# Uncharacterized protein (OsI_11398) in Oryza sativa [A2XG88]

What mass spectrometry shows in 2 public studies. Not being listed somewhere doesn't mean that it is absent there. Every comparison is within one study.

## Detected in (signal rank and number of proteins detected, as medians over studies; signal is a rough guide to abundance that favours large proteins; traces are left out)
leaf | no. 4300 of 10000 (1 study)

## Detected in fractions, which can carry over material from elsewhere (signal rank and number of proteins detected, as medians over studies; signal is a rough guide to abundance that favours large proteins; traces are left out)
leaf sheath, plasma membrane | no. 6 of 1900 (1 study)
leaf, plasma membrane | no. 31 of 2000 (1 study)
etiolated seedling, plasma membrane | no. 39 of 1500 (1 study)